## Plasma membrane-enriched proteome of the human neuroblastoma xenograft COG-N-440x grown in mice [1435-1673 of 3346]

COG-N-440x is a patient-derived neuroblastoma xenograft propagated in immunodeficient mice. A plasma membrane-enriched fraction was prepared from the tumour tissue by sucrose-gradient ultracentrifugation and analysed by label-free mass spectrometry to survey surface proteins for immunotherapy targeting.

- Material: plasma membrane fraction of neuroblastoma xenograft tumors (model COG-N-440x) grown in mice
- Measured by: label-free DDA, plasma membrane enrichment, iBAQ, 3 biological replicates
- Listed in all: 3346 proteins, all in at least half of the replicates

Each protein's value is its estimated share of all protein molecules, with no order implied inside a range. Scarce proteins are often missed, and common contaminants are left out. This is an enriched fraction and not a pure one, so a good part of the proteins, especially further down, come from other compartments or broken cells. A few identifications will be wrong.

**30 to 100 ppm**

| Gene name | Accession | Name | Known location |
| --- | --- | --- | --- |
| AARSD1 | Q9BTE6 | Alanyl-tRNA editing protein Aarsd1 | cytoplasm |
| ABHD17A | Q96GS6 | Alpha/beta hydrolase domain-containing protein 17A | cell membrane and endosome membrane |
| ABI2 | Q9NYB9 | Abl interactor 2 | cytoplasm and nucleus |
| ACSL1 | P33121 | Long-chain-fatty-acid--CoA ligase 1 | mitochondrion and peroxisome |
| ADGRG1 | Q9Y653 | Adhesion G-protein coupled receptor G1 | cell membrane and secreted |
| ADRM1 | Q16186 | Proteasomal ubiquitin receptor ADRM1 | cytoplasm and nucleus |
| ALG8 | Q9BVK2 | Dolichyl pyrophosphate Glc1Man9GlcNAc2 alpha-1,3-glucosyltransferase | endoplasmic reticulum |
| ANK2 | Q01484 | Ankyrin-2 | cytoplasm and cytoskeleton |
| ANKH | Q9HCJ1 | Mineralization regulator ANKH | cell membrane |
| ANXA7 | P20073 | Annexin A7 |  |
| AP1G1 | O43747 | AP-1 complex subunit gamma-1 | Golgi and cytoplasmic vesicle |
| AP1S1 | P61966 | AP-1 complex subunit sigma-1A | Golgi and cytoplasmic vesicle membrane |
| APPL1 | Q9UKG1 | DCC-interacting protein 13-alpha | early endosome membrane and nucleus |
| ARCN1 | P48444 | Coatomer subunit delta | cytoplasm and Golgi |
| ARFRP1 | Q13795 | ADP-ribosylation factor-related protein 1 | Golgi |
| ARHGAP1 | Q07960 | Rho GTPase-activating protein 1 | cytoplasm |
| ARPC1B | O15143 | Actin-related protein 2/3 complex subunit 1B | cytoplasm and cytoskeleton |
| ATAD3A | Q9NVI7 | ATPase family AAA domain-containing protein 3A | mitochondrion |
| ATP1A2 | P50993 | Sodium/potassium-transporting ATPase subunit alpha-2 | membrane and cell membrane |
| ATP2B2 | Q01814 | Plasma membrane calcium-transporting ATPase 2 | cell membrane and synapse |
| ATP6AP1 | Q15904 | V-type proton ATPase subunit S1 | endoplasmic reticulum and cytoplasmic vesicle |
| BAG6 | P46379 | Large proline-rich protein BAG6 | cytoplasm and cytosol |
| BCAS2 | O75934 | Pre-mRNA-splicing factor SPF27 | nucleus and nucleolus |
| BCL2L13 | Q9BXK5 | Bcl-2-like protein 13 | mitochondrion and nucleus |
| BET1L | Q9NYM9 | BET1-like protein | Golgi |
| BLOC1S2 | Q6QNY1 | Biogenesis of lysosome-related organelles complex 1 subunit 2 | cytoplasm and cytoskeleton |
| BRK1 | Q8WUW1 | Protein BRICK1 | cytoplasm and cytoskeleton |
| BZW2 | Q9Y6E2 | eIF5-mimic protein 1 | cytoplasm |
| CAT | P04040 | Catalase | peroxisome |
| CD151 | P48509 | CD151 antigen | cell membrane |
| CD99L2 | Q8TCZ2 | CD99 antigen-like protein 2 | cell membrane and cell junction |
| CDK5RAP3 | Q96JB5 | CDK5 regulatory subunit-associated protein 3 | endoplasmic reticulum and cytoplasm |
| CERK | Q8TCT0 | Ceramide kinase | cytoplasm and cell membrane |
| CERS2 | Q96G23 | Ceramide synthase 2 | endoplasmic reticulum |
| CHCHD4 | Q8N4Q1 | Mitochondrial intermembrane space import and assembly protein 40 | mitochondrion |
| CHLSN | Q9BRJ6 | Protein cholesin | secreted |
| CKAP5 | Q14008 | Cytoskeleton-associated protein 5 | cytoplasm and cytoskeleton |
| CKMT1A | P12532 | Creatine kinase U-type, mitochondrial | mitochondrion |
| CLDND1 | Q9NY35 | Claudin domain-containing protein 1 | cell junction and tight junction |
| COMMD2 | Q86X83 | COMM domain-containing protein 2 | cytoplasm |
| CORO7 | P57737 | Coronin-7 | Golgi and cytoplasmic vesicle |
| CPNE3 | O75131 | Copine-3 | nucleus and cytoplasm |
| DCTN1 | Q14203 | Dynactin subunit 1 | cytoplasm and cytoskeleton |
| DCXR | Q7Z4W1 | L-xylulose reductase | membrane |
| DDAH1 | O94760 | N(G),N(G)-dimethylarginine dimethylaminohydrolase 1 |  |
| DDX17 | Q92841 | Probable ATP-dependent RNA helicase DDX17 | nucleus and nucleolus |
| DDX21 | Q9NR30 | Nucleolar RNA helicase 2 | nucleus and nucleolus |
| DDX39A | O00148 | ATP-dependent RNA helicase DDX39A | nucleus and cytoplasm |
| DERL1 | Q9BUN8 | Derlin-1 | endoplasmic reticulum |
| DTD1 | Q8TEA8 | D-aminoacyl-tRNA deacylase 1 | nucleus and cytoplasm |
| DYNC1I1 | O14576 | Cytoplasmic dynein 1 intermediate chain 1 | cytoplasm and chromosome |
| EBAG9 | O00559 | Receptor-binding cancer antigen expressed on SiSo cells | Golgi |
| ECE1 | P42892 | Endothelin-converting enzyme 1 | cell membrane |
| EIF3A | Q14152 | Eukaryotic translation initiation factor 3 subunit A | cytoplasm |
| EIF3G | O75821 | Eukaryotic translation initiation factor 3 subunit G | cytoplasm and nucleus |
| EIF4EBP2 | Q13542 | Eukaryotic translation initiation factor 4E-binding protein 2 | cytoplasm and nucleus |
| EIF4G1 | Q04637 | Eukaryotic translation initiation factor 4 gamma 1 | cytoplasm and nucleus |
| ELOVL1 | Q9BW60 | Very long chain fatty acid elongase 1 | endoplasmic reticulum |
| EMC4 | Q5J8M3 | ER membrane protein complex subunit 4 | endoplasmic reticulum |
| ENAH | Q8N8S7 | Protein enabled homolog | cytoplasm and cytoskeleton |
| ENOPH1 | Q9UHY7 | Enolase-phosphatase E1 | cytoplasm and nucleus |
| EPB42 | P16452 | Protein 4.2 | cell membrane and cytoplasm |
| EPHB2 | P29323 | Ephrin type-B receptor 2 | cell membrane and cell projection |
| ERG28 | Q9UKR5 | Ergosterol biosynthetic protein 28 homolog | endoplasmic reticulum |
| ERH | P84090 | Enhancer of rudimentary homolog | nucleus |
| FAM171A2 | A8MVW0 | Protein FAM171A2 | membrane |
| FAR1 | Q8WVX9 | Fatty acyl-CoA reductase 1 | peroxisome |
| FERMT2 | Q96AC1 | Fermitin family homolog 2 | cytoplasm and cell cortex |
| FIBP | O43427 | Acidic fibroblast growth factor intracellular-binding protein | nucleus and endomembrane system |
| FLRT3 | Q9NZU0 | Leucine-rich repeat transmembrane protein FLRT3 | cell membrane and presynaptic cell membrane |
| G3BP1 | Q13283 | Ras GTPase-activating protein-binding protein 1 | cytoplasm and cytosol |
| G6PC3 | Q9BUM1 | Glucose-6-phosphatase 3 | endoplasmic reticulum |
| GET4 | Q7L5D6 | Golgi to ER traffic protein 4 homolog | cytoplasm and cytosol |
| GGH | Q92820 | Gamma-glutamyl hydrolase | secreted and extracellular space |
| GID8 | Q9NWU2 | Glucose-induced degradation protein 8 homolog | cytoplasm and nucleus |
| GOSR1 | O95249 | Golgi SNAP receptor complex member 1 | Golgi |
| GPAA1 | O43292 | GPI-anchor transamidase component GPAA1 | endoplasmic reticulum |
| GPC6 | Q9Y625 | Glypican-6 | cell membrane and secreted |
| GPS1 | Q13098 | COP9 signalosome complex subunit 1 | cytoplasm and nucleus |
| GRID1 | Q9ULK0 | Glutamate receptor ionotropic, delta-1 | postsynaptic cell membrane |
| HACD2 | Q6Y1H2 | Very-long-chain (3R)-3-hydroxyacyl-CoA dehydratase 2 | endoplasmic reticulum |
| HADH | Q16836 | Hydroxyacyl-coenzyme A dehydrogenase, mitochondrial | mitochondrion |
| HADHB | P55084 | Trifunctional enzyme subunit beta, mitochondrial | mitochondrion and endoplasmic reticulum |
| HARS1 | P12081 | Histidine--tRNA ligase, cytoplasmic | cytoplasm |
| HDAC2 | Q92769 | Histone deacetylase 2 | nucleus and cytoplasm |
| HIGD2A | Q9BW72 | HIG1 domain family member 2A, mitochondrial | mitochondrion |
| HMGN1 | P05114 | Non-histone chromosomal protein HMG-14 | nucleus and cytoplasm |
| HSDL1 | Q3SXM5 | Inactive hydroxysteroid dehydrogenase-like protein 1 | mitochondrion |
| HSPA4L | O95757 | Heat shock 70 kDa protein 4L | cytoplasm and nucleus |
| IDH1 | O75874 | Isocitrate dehydrogenase [NADP] cytoplasmic | cytoplasm and cytosol |
| ILK | Q13418 | Scaffold protein ILK | cell junction and focal adhesion |
| INA | Q16352 | Alpha-internexin |  |
| ITM2B | Q9Y287 | Integral membrane protein 2B | Golgi and cell membrane |
| KATNAL2 | Q8IYT4 | Katanin p60 ATPase-containing subunit A-like 2 | cytoplasm and cytoskeleton |
| KDM1A | O60341 | Lysine-specific histone demethylase 1A | nucleus and chromosome |
| KIF2A | O00139 | Kinesin-like protein KIF2A | cytoplasm and cytoskeleton |
| KPNA4 | O00629 | Importin subunit alpha-3 | cytoplasm and nucleus |
| LEMD2 | Q8NC56 | LEM domain-containing protein 2 | nucleus and cytoplasm |
| LMAN2L | Q9H0V9 | VIP36-like protein | endoplasmic reticulum and Golgi |
| LMBRD1 | Q9NUN5 | Lysosomal cobalamin transport escort protein LMBD1 | endoplasmic reticulum and lysosome |
| LRP1 | Q07954 | Prolow-density lipoprotein receptor-related protein 1 | cell membrane and membrane |
| LSS | P48449 | Lanosterol synthase | endoplasmic reticulum |
| LYPLA1 | O75608 | Acyl-protein thioesterase 1 | cytoplasm and cell membrane |
| MAGOH | P61326 | Protein mago nashi homolog | nucleus and cytoplasm |
| MAN1A2 | O60476 | Mannosyl-oligosaccharide 1,2-alpha-mannosidase IB | Golgi |
| MAP4 | P27816 | Microtubule-associated protein 4 | cytoplasm and cytoskeleton |
| MAP4K4 | O95819 | Mitogen-activated protein kinase kinase kinase kinase 4 | cytoplasm |
| MAT2B | Q9NZL9 | Methionine adenosyltransferase 2 subunit beta |  |
| MBP | P02686 | Myelin basic protein | myelin membrane and nucleus |
| MCAM | P43121 | Cell surface glycoprotein MUC18 | membrane |
| MCOLN1 | Q9GZU1 | Mucolipin-1 | late endosome membrane and lysosome |
| MFF | Q9GZY8 | Mitochondrial fission factor | mitochondrion and peroxisome |
| MFSD10 | Q14728 | Major facilitator superfamily domain-containing protein 10 | nucleus and cell membrane |
| MMP15 | P51511 | Matrix metalloproteinase-15 | membrane |
| MMP16 | P51512 | Matrix metalloproteinase-16 | cell membrane and secreted |
| MYL1 | P05976 | Myosin light chain 1/3, skeletal muscle isoform |  |
| MYOF | Q9NZM1 | Myoferlin | cell membrane and nucleus |
| NACA | E9PAV3 | Nascent polypeptide-associated complex subunit alpha, muscle-specific form | cytoplasm and nucleus |
| NAPG | Q99747 | Gamma-soluble NSF attachment protein | membrane and Golgi |
| NBAS | A2RRP1 | NBAS subunit of NRZ tethering complex | cytoplasm and endoplasmic reticulum |
| NCAM2 | O15394 | Neural cell adhesion molecule 2 | cell membrane |
| NCAPG | Q9BPX3 | Condensin complex subunit 3 | nucleus and cytoplasm |
| NDRG2 | Q9UN36 | Protein NDRG2 | cytoplasm and perinuclear region |
| NDUFB8 | O95169 | NADH dehydrogenase [ubiquinone] 1 beta subcomplex subunit 8, mitochondrial | mitochondrion |
| NDUFC2/NDUFC2-KCTD14 | O95298 | NADH dehydrogenase [ubiquinone] 1 subunit C2 | mitochondrion |
| NDUFS8 | O00217 | NADH dehydrogenase [ubiquinone] iron-sulfur protein 8, mitochondrial | mitochondrion |
| NHERF2 | Q15599 | Na(+)/H(+) exchange regulatory cofactor NHE-RF2 | endomembrane system and nucleus |
| NOP56 | O00567 | Nucleolar protein 56 | nucleus and nucleolus |
| NPLOC4 | Q8TAT6 | Nuclear protein localization protein 4 homolog | cytoplasm and cytosol |
| NRBP1 | Q9UHY1 | Nuclear receptor-binding protein | cytoplasm and cell cortex |
| NRP1 | O14786 | Neuropilin-1 | secreted and mitochondrion |
| NSFL1C | Q9UNZ2 | NSFL1 cofactor p47 | nucleus and Golgi |
| NT5DC2 | Q9H857 | 5'-nucleotidase domain-containing protein 2 | cytoplasm |
| NUDT2 | P50583 | Bis(5'-nucleosyl)-tetraphosphatase [asymmetrical] |  |
| NUP54 | Q7Z3B4 | Nucleoporin p54 | nucleus and nuclear pore complex |
| OPRD1 | P41143 | Delta-type opioid receptor | cell membrane |
| ORMDL3 | Q8N138 | ORM1-like protein 3 | endoplasmic reticulum |
| PCMT1 | P22061 | Protein-L-isoaspartate(D-aspartate) O-methyltransferase | cytoplasm and cytosol |
| PCYOX1 | Q9UHG3 | Prenylcysteine oxidase 1 | lysosome |
| PDCD5 | O14737 | Programmed cell death protein 5 |  |
| PHOX2A | O14813 | Paired mesoderm homeobox protein 2A | nucleus |
| PHOX2B | Q99453 | Paired mesoderm homeobox protein 2B | nucleus |
| PI4KA | P42356 | Phosphatidylinositol 4-kinase alpha | cytoplasm and cell membrane |
| PIP4P2 | Q8N4L2 | Type 2 phosphatidylinositol 4,5-bisphosphate 4-phosphatase | late endosome membrane and lysosome |
| PKP4 | Q99569 | Plakophilin-4 | cell junction and desmosome |
| PLD3 | Q8IV08 | 5'-3' exonuclease PLD3 | endoplasmic reticulum and lysosome |
| PLXNA2 | O75051 | Plexin-A2 | cell membrane |
| POGLUT3 | Q7Z4H8 | Protein O-glucosyltransferase 3 | endoplasmic reticulum |
| POLR2E | P19388 | DNA-directed RNA polymerases I, II, and III subunit RPABC1 | nucleus and nucleolus |
| POMK | Q9H5K3 | Protein O-mannose kinase | endoplasmic reticulum |
| PPP6C | O00743 | Serine/threonine-protein phosphatase 6 catalytic subunit | mitochondrion and cytoplasm |
| PREP | P48147 | Prolyl endopeptidase | cytoplasm |
| PRKACG | P22612 | cAMP-dependent protein kinase catalytic subunit gamma |  |
| PRKAG1 | P54619 | 5'-AMP-activated protein kinase subunit gamma-1 |  |
| PRNP | P04156 | Major prion protein | cell membrane and Golgi |
| PRPS2 | P11908 | Ribose-phosphate pyrophosphokinase 2 |  |
| PSIP1 | O75475 | PC4 and SFRS1-interacting protein | nucleus |
| PSMF1 | Q92530 | Proteasome inhibitor PI31 subunit | cytoplasm and endoplasmic reticulum |
| PTBP2 | Q9UKA9 | Polypyrimidine tract-binding protein 2 | nucleus |
| PTPRC | P08575 | Receptor-type tyrosine-protein phosphatase C | cell membrane and membrane raft |
| PUF60 | Q9UHX1 | Poly(U)-binding-splicing factor PUF60 | nucleus |
| QPRT | Q15274 | Nicotinate-nucleotide pyrophosphorylase [carboxylating] |  |
| QSOX2 | Q6ZRP7 | Sulfhydryl oxidase 2 | membrane and secreted |
| RAB11FIP2 | Q7L804 | Rab11 family-interacting protein 2 | cell projection and phagocytic cup |
| RAB22A | Q9UL26 | Ras-related protein Rab-22A | endosome membrane and cell membrane |
| RAB39A | Q14964 | Ras-related protein Rab-39A | cell membrane and cytoplasmic vesicle |
| RAP1GDS1 | P52306 | Rap1 GTPase-GDP dissociation stimulator 1 | cytoplasm and cytosol |
| RBM39 | Q14498 | RNA-binding protein 39 | nucleus |
| RETREG2 | Q8NC44 | Reticulophagy regulator 2 | endoplasmic reticulum |
| RHBDD2 | Q6NTF9 | Rhomboid domain-containing protein 2 | Golgi |
| RHOT2 | Q8IXI1 | Mitochondrial Rho GTPase 2 | mitochondrion |
| RP2 | O75695 | Protein XRP2 | cell membrane and cell projection |
| RRM1 | P23921 | Ribonucleoside-diphosphate reductase large subunit | cytoplasm |
| RUFY3 | Q7L099 | Protein RUFY3 | cytoplasm and endomembrane system |
| SARM1 | Q6SZW1 | NAD(+) hydrolase SARM1 | cytoplasm and cell projection |
| SARS1 | P49591 | Serine--tRNA ligase, cytoplasmic | cytoplasm and nucleus |
| SCN3B | Q9NY72 | Sodium channel regulatory subunit beta-3 | cell membrane |
| SDF4 | Q9BRK5 | 45 kDa calcium-binding protein | Golgi and cytoplasm |
| SEC31A | O94979 | Protein transport protein Sec31A | cytoplasm and cytoplasmic vesicle |
| SF3B3 | Q15393 | Splicing factor 3B subunit 3 | nucleus |
| SGTA | O43765 | Small glutamine-rich tetratricopeptide repeat-containing protein alpha | cytoplasm and nucleus |
| SKIC8 | Q9GZS3 | Superkiller complex protein 8 | nucleus and cytoplasm |
| SLC16A10 | Q8TF71 | Monocarboxylate transporter 10 | cell membrane and basolateral cell membrane |
| SLC25A1 | P53007 | Tricarboxylate transport protein, mitochondrial | mitochondrion |
| SLC25A4 | P12235 | ADP/ATP translocase 1 | mitochondrion and membrane |
| SLC26A2 | P50443 | Sulfate transporter | cell membrane and apical cell membrane |
| SLC27A4 | Q6P1M0 | Long-chain fatty acid transport protein 4 | endoplasmic reticulum |
| SLC35B2 | Q8TB61 | Adenosine 3'-phospho 5'-phosphosulfate transporter 1 | Golgi |
| SLC35F1 | Q5T1Q4 | Solute carrier family 35 member F1 | cytoplasmic vesicle and secretory vesicle |
| SLC35F6 | Q8N357 | Solute carrier family 35 member F6 | mitochondrion and lysosome |
| SLC39A9 | Q9NUM3 | Zinc transporter ZIP9 | Golgi and cell membrane |
| SLC41A3 | Q96GZ6 | Solute carrier family 41 member 3 | mitochondrion |
| SMARCC1 | Q92922 | SWI/SNF complex subunit SMARCC1 | nucleus and cytoplasm |
| SMARCE1 | Q969G3 | SWI/SNF-related matrix-associated actin-dependent regulator of chromatin subfamily E member 1 | nucleus |
| SNRNP200 | O75643 | U5 small nuclear ribonucleoprotein 200 kDa helicase | nucleus |
| SNX2 | O60749 | Sorting nexin-2 | early endosome membrane and cell projection |
| SNX6 | Q9UNH7 | Sorting nexin-6 | early endosome and early endosome membrane |
| SORT1 | Q99523 | Sortilin | Golgi and endosome membrane |
| SRP19 | P09132 | Signal recognition particle 19 kDa protein | cytoplasm and nucleus |
| SRP68 | Q9UHB9 | Signal recognition particle subunit SRP68 | cytoplasm and nucleus |
| SRP72 | O76094 | Signal recognition particle subunit SRP72 | cytoplasm and endoplasmic reticulum |
| STRAP | Q9Y3F4 | Serine-threonine kinase receptor-associated protein | cytoplasm and nucleus |
| STX5 | Q13190 | Syntaxin-5 | endoplasmic reticulum and Golgi |
| STX8 | Q9UNK0 | Syntaxin-8 | membrane |
| TBC1D23 | Q9NUY8 | TBC1 domain family member 23 | Golgi and cytoplasmic vesicle |
| TBCD | Q9BTW9 | Tubulin-specific chaperone D | cell junction and tight junction |
| TBCE | Q15813 | Tubulin-specific chaperone E | cytoplasm and cytoskeleton |
| TEX264 | Q9Y6I9 | Testis-expressed protein 264 | endoplasmic reticulum and cytoplasmic vesicle |
| TGFBR1 | P36897 | TGF-beta receptor type-1 | cell membrane and cell junction |
| TGOLN2 | O43493 | Trans-Golgi network integral membrane protein 2 | cell membrane and Golgi |
| TMED3 | Q9Y3Q3 | Transmembrane emp24 domain-containing protein 3 | endoplasmic reticulum and Golgi |
| TMEM192 | Q8IY95 | Transmembrane protein 192 | lysosome and late endosome |
| TMEM87A | Q8NBN3 | Transmembrane protein 87A | cell membrane and Golgi |
| TMEM9 | Q9P0T7 | Proton-transporting V-type ATPase complex assembly regulator TMEM9 | lysosome and late endosome membrane |
| TMOD2 | Q9NZR1 | Tropomodulin-2 | cytoplasm and cytoskeleton |
| TMUB2 | Q71RG4 | Transmembrane and ubiquitin-like domain-containing protein 2 | membrane |
| TNFAIP8 | O95379 | Tumor necrosis factor alpha-induced protein 8 | cytoplasm |
| TNFAIP8L2 | Q6P589 | Tumor necrosis factor alpha-induced protein 8-like protein 2 | cytoplasm and nucleus |
| TOP2A | P11388 | DNA topoisomerase 2-alpha | cytoplasm and nucleus |
| TOR1AIP2 | Q8NFQ8 | Torsin-1A-interacting protein 2 | endoplasmic reticulum and nucleus |
| TPD52 | P55327 | Tumor protein D52 |  |
| TPT1 | P13693 | Translationally-controlled tumor protein | cytoplasm |
| TSPAN14 | Q8NG11 | Tetraspanin-14 | cell membrane |
| TTYH3 | Q9C0H2 | Protein tweety homolog 3 | cell membrane |
| TXNDC17 | Q9BRA2 | Thioredoxin domain-containing protein 17 | cytoplasm |
| U2AF1 | Q01081 | Splicing factor U2AF 35 kDa subunit | nucleus |
| UBA52/UBB/UBC | P62987 | Ubiquitin-ribosomal protein eL40 fusion protein | cytoplasm and nucleus |
| UBE2M | P61081 | NEDD8-conjugating enzyme Ubc12 |  |
| UBL4A | P11441 | Ubiquitin-like protein 4A | cytoplasm and cytosol |
| UBTD2 | Q8WUN7 | Ubiquitin domain-containing protein 2 | cytoplasm |
| UGP2 | Q16851 | UTP--glucose-1-phosphate uridylyltransferase | cytoplasm |
| VAC14 | Q08AM6 | Protein VAC14 homolog | endosome membrane and microsome membrane |
| VAMP7 | P51809 | Vesicle-associated membrane protein 7 | cytoplasmic vesicle and secretory vesicle membrane |
| VEGFD | O43915 | Vascular endothelial growth factor D | secreted |
| VEZT | Q9HBM0 | Vezatin | cell membrane and cell projection |
| VPS26A | O75436 | Vacuolar protein sorting-associated protein 26A | cytoplasm and endosome membrane |
| WDFY1 | Q8IWB7 | WD repeat and FYVE domain-containing protein 1 | early endosome |
| YIPF6 | Q96EC8 | Protein YIPF6 | Golgi |
| ZNF207 | O43670 | BUB3-interacting and GLEBS motif-containing protein ZNF207 | nucleus and chromosome |